# Thr-Ala

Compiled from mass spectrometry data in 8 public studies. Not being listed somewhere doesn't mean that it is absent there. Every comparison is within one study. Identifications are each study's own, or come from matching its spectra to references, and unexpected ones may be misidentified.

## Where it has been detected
• cultured cells (Eggerthella lenta) | 1 study
• cultured cells (Fusobacterium nucleatum) | 1 study
• jejunum lumen (Homo sapiens) | 1 study
• intestinal lumen (Homo sapiens) | 1 study
• stool (Homo sapiens) | 1 study
• A549 cells (Homo sapiens) | 1 study
• A549 cells (Homo sapiens with Rickettsia parkeri) | 1 study
• blood plasma (Mus musculus) | 1 study
• hippocampus (Mus musculus) | 1 study
• hypothalamus (Mus musculus) | 1 study
• medulla (Mus musculus) | 1 study
• midbrain (Mus musculus) | 1 study
• olfactory bulb (Mus musculus) | 1 study
• pons (Mus musculus) | 1 study
• thalamus (Mus musculus) | 1 study
• basal ganglia (Mus musculus) | 1 study
• cecal contents (Mus musculus) | 1 study
• cecal contents (Mus musculus with Eggerthella lenta) | 1 study
• large intestine contents (Mus musculus) | 1 study
• large intestine contents (Mus musculus with Eggerthella lenta) | 1 study
• small intestine contents (Mus musculus) | 1 study
• small intestine contents (Mus musculus with Eggerthella lenta) | 1 study

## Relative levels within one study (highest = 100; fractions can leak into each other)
• Mus musculus: medulla 100, pons 71, thalamus 46, midbrain 31, down to hippocampus 13

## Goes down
• cerebellum of male and female C57BL/6NCrl mice; 16 weeks vs 3 weeks old: 1.7× (n=16)
• cerebral cortex of male and female C57BL/6NCrl mice; 16 weeks vs 3 weeks old: 1.6× (n=16)

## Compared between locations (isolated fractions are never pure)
• Mus musculus; cerebellum vs cerebral cortex, both 16 weeks old: 3.5× lower (n=16)